== ARSB (Arylsulfatase B) in Homo sapiens (entries 1 to 247 of 494) ==

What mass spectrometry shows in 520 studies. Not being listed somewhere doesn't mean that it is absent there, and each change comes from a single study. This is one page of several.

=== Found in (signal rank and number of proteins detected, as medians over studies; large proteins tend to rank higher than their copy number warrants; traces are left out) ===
- SK-N-SH cells (Homo sapiens with West Nile virus) — no. 190 of 3200 (1 study)
- SK-N-SH cells (Homo sapiens with Japanese encephalitis virus) — no. 260 of 3200 (1 study)
- ovarian tumor — no. 520 of 8900 (1 study)
- valve interstitial cells — no. 740 of 7600 (1 study)
- 3D bone model — no. 540 of 3300 (1 study)
- astrocytes — no. 730 of 5600 (1 study)
- femoral artery — no. 610 of 3600 (1 study)
- colon goblet cells — no. 880 of 6800 (1 study)
- iPSC-derived microglia — no. 800 of 4800 (4 studies, 400 to 2500)
- iPSC-derived macrophages — no. 790 of 4500 (4 studies, 470 to 1000)
- iPSC-derived retinal pigment epithelium — no. 1100 of 7600 (1 study)
- synovial fibroblasts — no. 840 of 4100 (2 studies, 750 to 930)
- bone marrow stromal cells — no. 710 of 2800 (2 studies, 600 to 820)
- pheochromocytoma cells — no. 810 of 3600 (1 study)
- lentoid bodies — no. 1300 of 8700 (1 study)
- astrocytes (Homo sapiens with Severe acute respiratory syndrome coronavirus 2) — no. 1000 of 5600 (1 study)
- choroid plexus organoids — no. 1100 of 6300 (1 study)
- bone marrow mesenchymal stromal cells — no. 990 of 4800 (2 studies, 520 to 1500)
- aqueous humor — no. 440 of 940 (4 studies, 380 to 600)
- astrocytes (Homo sapiens with Human immunodeficiency virus 1 with Severe acute respiratory syndrome coronavirus 2) — no. 1100 of 5600 (1 study)
- cortex-derived Silk-Ovarioids — no. 360 of 580 (1 study)
- dermal fibroblasts — no. 1100 of 5000 (7 studies, 300 to 1500)
- vitreous humor — no. 390 of 640 (1 study)
- medulla-derived Silk-Ovarioids — no. 370 of 580 (1 study)
- cancer-associated fibroblasts — no. 1300 of 6700 (2 studies, 820 to 1800)
- induced hepatocytes — no. 1300 of 5900 (1 study)
- pancreatic stellate cells — no. 530 of 1000 (1 study)
- ML-2 cells — no. 1300 of 5800 (1 study)
- bronchoalveolar lavage fluid — no. 740 of 2000 (1 study)
- urine — no. 750 of 2000 (7 studies, 500 to 1500)
- fibroblasts (Homo sapiens with Human betaherpesvirus 5) — no. 1400 of 6900 (1 study)
- retinal pigment epithelium — no. 1500 of 7100 (1 study)
- tumor-associated macrophages — no. 1200 of 4700 (2 studies, 860 to 1500)
- monocyte-derived macrophages — no. 1300 of 5700 (6 studies, 510 to 2600)
- MRC-5 cells — no. 1400 of 5900 (1 study)
- EOL-1 cells — no. 1400 of 5900 (1 study)
- cardiac fibroblasts — no. 1000 of 3200 (2 studies, 760 to 1300)
- BT12 cells — no. 930 of 2400 (1 study)
- skeletal muscle fibers — no. 1100 of 3200 (1 study)
- microglia — no. 1600 of 7200 (1 study)
- iPSC-derived astrocytes — no. 1600 of 6800 (4 studies, 1200 to 2200)
- iPSC-derived endothelial cells — no. 1700 of 6700 (1 study)
- neuroepithelial stem cells — no. 1200 of 3200 (1 study)
- fibroblasts (Homo sapiens with Murine respirovirus) — no. 1800 of 7300 (1 study)
- coronary artery smooth muscle cells — no. 1200 of 3600 (2 studies, 1100 to 1400)
- MRC-5 cells (Homo sapiens with Simian adenovirus Y25 with Severe acute respiratory syndrome coronavirus 2) — no. 1600 of 5900 (1 study)
- vertebra — no. 1600 of 5700 (1 study)
- PL-21 cells — no. 1600 of 5700 (1 study)
- right atrial appendage — no. 1300 of 3900 (1 study)
- HepG2 cells — no. 1700 of 6400 (18 studies, middle half 1200 to 2000)
- fibroblasts — no. 1700 of 5700 (6 studies, 1300 to 2600)
- MOLM-13 cells — no. 1700 of 5800 (3 studies, 1000 to 2500)
- induced neurons — no. 1800 of 6700 (4 studies, 530 to 5000)
- cerebral organoids — no. 1700 of 6100 (7 studies, 470 to 3700)
- bone marrow stromal stem cells — no. 1400 of 3700 (1 study)
- hESC-derived organoids — no. 2000 of 7200 (1 study)
- blood outgrowth endothelial cells — no. 2100 of 8300 (1 study)
- SK-N-SH cells — no. 1400 of 3300 (1 study)
- PLB-985 cells — no. 1800 of 5900 (1 study)
- granulosa cells — no. 1500 of 4000 (4 studies, 1300 to 3100)
- aortic smooth muscle cells — no. 1700 of 5300 (1 study)
- heart left ventricle — no. 2000 of 6800 (2 studies, 1900 to 2000)
- NB4 cells — no. 1700 of 4900 (2 studies, 1400 to 2100)
- pelvis — no. 1800 of 5400 (1 study)
- differentiated neural progenitor cells — no. 1900 of 5900 (1 study)
- coronary artery endothelial cells — no. 1400 of 3400 (2 studies, 1300 to 1600)
- HepAD38 cells — no. 1600 of 4400 (1 study)
- dental pulp stem cells — no. 1600 of 4400 (1 study)
- articular chondrocytes — no. 1600 of 4000 (2 studies, 480 to 2700)
- iPSC-derived midbrain dopaminergic neurons — no. 2100 of 6800 (2 studies, 1600 to 2600)
- cultured adipocytes — no. 2000 of 6000 (1 study)
- HFFF-TERT fibroblasts (Homo sapiens with Human betaherpesvirus 5) — no. 2100 of 7000 (2 studies, 1300 to 3000)
- adrenal gland — no. 2100 of 6900 (2 studies, 1700 to 2500)
- differentiated neurons — no. 1500 of 3200 (1 study)
- THP-1 cells (Homo sapiens with Semliki Forest virus) — no. 1800 of 4900 (1 study)
- THP-1 macrophages — no. 1900 of 5500 (7 studies, 1600 to 2800)
- neural stem cells — no. 2400 of 8400 (2 studies, 2000 to 2800)
- dentate gyrus — no. 1800 of 4900 (1 study)
- MV4-11 cells — no. 2100 of 6300 (6 studies, 1400 to 3700)
- circulating osteoprogenitor cells — no. 1400 of 2900 (1 study)
- pancreatic duct-like organoids — no. 1900 of 5200 (2 studies, 1700 to 2100)
- THP-1 cells — no. 2000 of 5500 (14 studies, middle half 1800 to 2200)
- osteoblasts — no. 2200 of 7100 (1 study)
- sputum — no. 1400 of 2600 (1 study)
- DKFZ-BT66 cells — no. 2000 of 5700 (1 study)
- OCI-AML2 cells — no. 2000 of 5200 (2 studies, 1800 to 2100)
- liver endothelial cells — no. 2500 of 8400 (1 study)
- skin fibroblasts — no. 1700 of 4100 (8 studies, middle half 1400 to 2000)
- pleura — no. 2000 of 5500 (1 study)
- iPSC-derived neural cells — no. 2500 of 8300 (1 study)
- cardiac organoids — no. 2000 of 5200 (2 studies)
- renal proximal tubular epithelial cells (Homo sapiens with BK polyomavirus) — no. 2400 of 7500 (1 study)
- soleus muscle — no. 1900 of 4700 (2 studies, 1200 to 2700)
- renal proximal tubular epithelial cells — no. 2400 of 7500 (1 study)
- kidney — no. 1800 of 3900 (5 studies, 1000 to 3000)
- frontal cortex — no. 2100 of 5500 (2 studies, 1900 to 2300)
- AMO-1 cells — no. 2000 of 5300 (1 study)
- THP-1 macrophages (Homo sapiens with Vaccinia virus) — no. 2400 of 7200 (1 study)
- SGBS preadipocytes — no. 1400 of 2600 (1 study)
- iPSC-derived neuronal cells — no. 2500 of 7600 (1 study)
- myoblasts (Homo sapiens with Zika virus) — no. 1600 of 3300 (1 study)
- HFF-1 cells (Homo sapiens with Human betaherpesvirus 5) — no. 2000 of 5100 (1 study)
- Merkel cell carcinoma xenograft tumor (Homo sapiens with Mus musculus) — no. 3000 of 11000 (1 study)
- low-grade serous ovarian carcinoma cell lines — no. 2100 of 5500 (1 study)
- neutrophils — no. 1600 of 2900 (5 studies, 540 to 2200)
- myoblasts — no. 1700 of 3400 (1 study)
- SeAx cells — no. 1700 of 3500 (1 study)
- stem cell-derived islets — no. 2000 of 4700 (1 study)
- myotubes — no. 1800 of 3700 (2 studies, 1100 to 2500)
- brain organoids (Homo sapiens with Oropouche virus) — no. 2100 of 5200 (1 study)
- stem cell-derived cardiomyocyte aggregates — no. 1900 of 4000 (1 study)
- blood neutrophils — no. 1900 of 3900 (8 studies, middle half 1600 to 2000)
- diffuse intrinsic pontine glioma cells — no. 1700 of 3300 (1 study)
- cortical organoids — no. 2100 of 4900 (3 studies, 1200 to 2400)
- endothelial colony forming cells — no. 2700 of 8300 (1 study)
- adipose tissue mast cells — no. 1600 of 3000 (1 study)
- iPSC-derived cardiac cells — no. 2500 of 6800 (1 study)
- interventricular septum — no. 2200 of 5400 (1 study)
- iPSC-derived neurons — no. 2500 of 6800 (4 studies, 920 to 2700)
- PANC-1 and stellate cell co-culture — no. 1400 of 2200 (1 study)
- hepatic stellate cells — no. 2400 of 6400 (1 study)
- skin mast cells — no. 1600 of 2900 (1 study)
- pancreatic cancer cells — no. 1900 of 4000 (1 study)
- TEX cells — no. 2500 of 6800 (1 study)
- kidney tubular epithelial cells — no. 2900 of 9200 (1 study)
- leukemic stem/progenitor cells — no. 2700 of 7800 (1 study)
- meibomian gland carcinoma cells — no. 1900 of 3800 (1 study)
- liver — no. 2400 of 6100 (5 studies, 1400 to 3800)
- occipital artery — no. 2000 of 4200 (1 study)
- left ventricle — no. 2300 of 5600 (4 studies, 2000 to 3700)
- pericytes — no. 2500 of 6500 (1 study)
- Mono-Mac-6 cells — no. 2400 of 6000 (1 study)
- AML cells — no. 2400 of 6000 (3 studies, 1900 to 2700)
- skeletal muscle myotubes — no. 1900 of 3600 (1 study)
- pelvis bone marrow — no. 2300 of 5500 (1 study)
- HFF-1 cells — no. 2300 of 5400 (3 studies, 2100 to 3300)
- OCI-AML5 cells — no. 2400 of 5900 (1 study)
- transplanted colon organoids — no. 2200 of 4700 (1 study)
- HFF-1 cells (Homo sapiens with Monkeypox virus) — no. 1800 of 3000 (1 study)
- iPSC-derived cardiomyocytes — no. 2500 of 6400 (4 studies, 1700 to 4300)
- cardiac endothelial cells — no. 2900 of 8400 (1 study)
- C3A cells — no. 1900 of 3400 (1 study)
- skull — no. 2300 of 5100 (1 study)
- hepatocyte-like cells — no. 1800 of 3300 (1 study)
- iPSC-derived astrocytes (Homo sapiens with JC polyomavirus) — no. 2800 of 7600 (1 study)
- bone marrow plasma cells — no. 2000 of 3900 (1 study)
- mesangial cells — no. 2700 of 6800 (1 study)
- Huh7 cells (Homo sapiens with MERS coronavirus) — no. 2700 of 6900 (1 study)
- brain — no. 2500 of 5500 (2 studies, 1900 to 3000)
- midbrain organoids — no. 2600 of 6300 (1 study)
- carotid atherosclerotic plaque — no. 2200 of 4400 (1 study)
- iPSC-derived myoblasts — no. 2500 of 5700 (1 study)
- brainstem organoids — no. 1800 of 3000 (1 study)
- aortic valve — no. 2100 of 3800 (1 study)
- colon organoids — no. 2900 of 7500 (1 study)
- neural progenitor cells — no. 2900 of 7500 (2 studies, 2200 to 3600)
- heart — no. 2200 of 4200 (1 study)
- HFFF-TERT fibroblasts — no. 2800 of 6900 (2 studies, 1900 to 3700)
- WaGa cells (Homo sapiens with Merkel cell polyomavirus) — no. 2100 of 4000 (1 study)
- vertebra bone marrow — no. 2500 of 5400 (1 study)
- pericytes (Homo sapiens with Human immunodeficiency virus 1 with Severe acute respiratory syndrome coronavirus 2) — no. 2700 of 6500 (1 study)
- medulloblastoma tumor — no. 3100 of 8300 (1 study)
- iPSC-derived dopaminergic neurons — no. 3200 of 8800 (1 study)
- medulloblastoma — no. 3000 of 7700 (2 studies)
- myospheres — no. 1700 of 2500 (1 study)
- lymphoma cell lines — no. 3300 of 9100 (1 study)
- peripheral blood leukemia cells — no. 2600 of 5600 (3 studies, 2300 to 2600)
- pericytes (Homo sapiens with Severe acute respiratory syndrome coronavirus 2) — no. 2800 of 6500 (1 study)
- pluripotent stem cell-derived neurons — no. 2200 of 4100 (1 study)
- left ventricle myocardium — no. 1800 of 2800 (1 study)
- kidney organoids — no. 2200 of 3800 (2 studies, 2000 to 2300)
- cardiac microtissue — no. 2000 of 3300 (1 study)
- VL-17A cells — no. 2700 of 6100 (1 study)
- temporal artery — no. 2300 of 4200 (1 study)
- lung endothelial cells — no. 3200 of 8500 (1 study)
- GSC456 glioblastoma stem cells — no. 3000 of 7000 (1 study)
- NCI-H2030 cells — no. 2800 of 6200 (1 study)
- HFFF-TERT fibroblasts (Homo sapiens with Vaccinia virus) — no. 3000 of 6900 (2 studies, 2100 to 3800)
- kidney cortex — no. 2400 of 4600 (2 studies, 2100 to 2700)
- Huh7 cells (Homo sapiens with Severe acute respiratory syndrome coronavirus 2) — no. 3100 of 7600 (1 study)
- kidney endothelial cells — no. 3300 of 8500 (1 study)
- myocardium — no. 1900 of 2800 (1 study)
- pancreatic stroma — no. 2600 of 5300 (1 study)
- SKM-1 cells — no. 2800 of 6000 (1 study)
- aortic endothelial cells — no. 3300 of 8600 (1 study)
- DAOY cells — no. 3000 of 7000 (1 study)
- PSN1 cells — no. 3400 of 8900 (1 study)
- HFFF-TERT fibroblasts (Homo sapiens with human cytomegalovirus) — no. 2800 of 5800 (1 study)
- iPSC-derived podocytes — no. 2100 of 3400 (1 study)
- AML blasts — no. 2800 of 5800 (2 studies, 2600 to 2900)
- low-density neutrophils — no. 2000 of 3100 (1 study)
- mesenchymal stem cells — no. 2600 of 4800 (4 studies, 1300 to 3900)
- colon — no. 2800 of 5800 (2 studies, 1400 to 4300)
- BE(2)-C cells — no. 3200 of 7400 (1 study)
- kidney tubules — no. 2600 of 5000 (1 study)
- foreskin fibroblasts — no. 2600 of 4900 (2 studies, 1700 to 3500)
- macrophages — no. 2300 of 3900 (1 study)
- brain endothelial cells — no. 3400 of 8500 (1 study)
- HL-60 cells — no. 2800 of 5500 (4 studies, 1200 to 3300)
- primary hepatocytes — no. 2800 of 5400 (2 studies, 2200 to 3400)
- U-937 cells — no. 2700 of 5100 (4 studies, 2400 to 3900)
- gingival fibroblasts (Homo sapiens with Human alphaherpesvirus 1) — no. 2700 of 5200 (1 study)
- Tig120 fibroblasts — no. 2200 of 3500 (1 study)
- fibroblasts (Homo sapiens with human cytomegalovirus) — no. 3100 of 6600 (1 study)
- hippocampal graft (Homo sapiens with Mus musculus) — no. 3400 of 7600 (1 study)
- HUVEC — no. 3300 of 7500 (4 studies, 2900 to 4500)
- synovial membrane — no. 3200 of 7000 (1 study)
- kidney tubulointerstitium — no. 3200 of 6800 (1 study)
- mobilized peripheral blood CD34+ cells — no. 3600 of 8300 (1 study)
- H1299 cells — no. 3400 of 7500 (2 studies, 2700 to 4100)
- TT cells — no. 3600 of 8100 (1 study)
- iPSC-derived cortical neurons — no. 2900 of 5500 (2 studies, 2900 to 3000)
- skull bone marrow — no. 2600 of 4300 (1 study)
- OV231 cells — no. 3400 of 7200 (1 study)
- iPSC-derived midbrain progenitor cells — no. 3200 of 6700 (1 study)
- MM6 cells — no. 3100 of 5900 (1 study)
- DKFZ-BT40 cells — no. 3000 of 5600 (1 study)
- Huh7 cells — no. 3500 of 7900 (6 studies, 2400 to 5100)
- WM239A cells — no. 3400 of 7200 (1 study)
- Kasumi-1 cells — no. 3100 of 5900 (1 study)
- peripheral blood AML blasts — no. 3000 of 5500 (1 study)
- Huh7 cells (Homo sapiens with SARS coronavirus) — no. 3200 of 6500 (1 study)
- pancreatic tumor — no. 3700 of 8200 (2 studies, 3400 to 3900)
- liver metastasis — no. 3400 of 7000 (1 study)
- A2780 cells — no. 3500 of 7600 (2 studies, 3300 to 3800)
- placenta barrier model — no. 3400 of 7000 (1 study)
- melanoma — no. 3500 of 7400 (2 studies, 2200 to 4800)
- HFFF2 cells — no. 3400 of 6700 (1 study)
- peripheral blood leukocytes — no. 2600 of 4100 (1 study)
- CD4+ CAR-T cells — no. 3000 of 5100 (1 study)
- hTERT RPE-1 cells — no. 3300 of 6100 (2 studies, 2500 to 4000)
- colorectal tumor — no. 4200 of 10000 (1 study)
- LGG275 astrocytoma cells — no. 3100 of 5300 (1 study)
- SIG-M5 cells — no. 3200 of 5800 (1 study)
- MKL-1 cells (Homo sapiens with Merkel cell polyomavirus) — no. 2700 of 3900 (1 study)
- hepatocytes — no. 2900 of 4600 (4 studies, 2000 to 3600)
- right atrium — no. 3100 of 5200 (2 studies, 3000 to 3200)
- cancer cell lines — no. 3600 of 7300 (1 study)
- U251 cells — no. 3500 of 6600 (2 studies, 3100 to 3800)
- 293T cells (Homo sapiens with Severe acute respiratory syndrome coronavirus 2) — no. 3700 of 7600 (1 study)
- SK-MEL-28 cells — no. 4400 of 11000 (1 study)
- NB1 cells — no. 3900 of 8300 (2 studies, 3400 to 4500)
- OVCAR-3 cells — no. 3700 of 7300 (1 study)
- 293T cells — no. 3800 of 7600 (1 study)
- U1 cells (Homo sapiens with Human immunodeficiency virus 1) — no. 3500 of 6400 (1 study)
- lung — no. 4100 of 8800 (3 studies, 3700 to 5600)
- MD55A3 cells — no. 3800 of 7700 (1 study)